# Trypanosoma brucei Tb927.6.3100 Intraflagellar transport complex B protein 46 C terminal, putative [Tb927.6.3100:mRNA-p1]

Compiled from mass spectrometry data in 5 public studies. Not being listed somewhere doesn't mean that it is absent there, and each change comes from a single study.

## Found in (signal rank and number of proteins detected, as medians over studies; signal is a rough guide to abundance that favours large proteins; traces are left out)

bloodstream form	#410 of 3900 (1 study)
cultured cells	#740 of 3700 (4 studies, 430 to 2000)

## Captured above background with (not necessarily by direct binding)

streptavidin pull-downs from Trypanosoma brucei bloodstream forms | CARP3-BirA* proximity labelling vs control | 5.5-fold (n=3)